CLEC11A (C-type lectin domain family 11 member A), Macaca mulatta

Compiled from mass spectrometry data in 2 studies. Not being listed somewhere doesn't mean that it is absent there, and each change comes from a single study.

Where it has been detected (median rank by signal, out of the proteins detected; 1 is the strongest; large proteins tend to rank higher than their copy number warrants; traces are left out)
cerebrospinal fluid; no. 410 of 750 (1 study)
fallopian tube; no. 2900 of 6400 (1 study)
uterus; no. 3200 of 4800 (1 study)